**Drosophila melanogaster nsl1 – Non-specific lethal 1, isoform F**

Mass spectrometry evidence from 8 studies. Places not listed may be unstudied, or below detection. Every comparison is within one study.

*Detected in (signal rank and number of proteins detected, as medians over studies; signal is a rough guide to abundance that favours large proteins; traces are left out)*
- larva | rank 1700 of 5000 (1 study)
- prepupa | rank 2500 of 6900 (1 study)
- S2R+ cells | rank 2400 of 4200 (1 study)

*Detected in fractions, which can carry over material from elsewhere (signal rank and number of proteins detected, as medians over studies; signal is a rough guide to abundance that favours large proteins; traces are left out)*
- Kc167 cells, nucleus | rank 410 of 3600 (1 study)

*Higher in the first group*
- indirect flight muscles of adult Drosophila melanogaster | salm knockdown vs wild type | 3.3-fold (n=2)

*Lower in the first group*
- dissected guts of adult female Drosophila melanogaster | P. entomophila infection (16 h) vs uninfected | 2.2-fold (n=5)

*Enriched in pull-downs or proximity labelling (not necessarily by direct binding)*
- nuclear extracts of Drosophila S2 cells | hangover-FLAG anti-FLAG IP vs untagged control anti-FLAG IP | 66-fold (n=3)
- nuclear extracts of Drosophila S2 cells | hangover-GFP anti-GFP IP vs untagged control anti-GFP IP | 280-fold (n=3)
- streptavidin pull-downs of biotinylated proteins from Drosophila S2 cells | dSTING-MiniTurbo pull-down vs EGFP control | 13-fold (n=6)

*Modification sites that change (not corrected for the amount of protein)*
- K479 SUMOylation (diGly remnant on lysine) (E1JIM1): ovaries of adult Drosophila melanogaster, Ni-affinity purified and K-GG enriched | 6xHis-SUMO-TR pull-down vs wild-type control pull-down | quantified only in His-SUMO (n=3)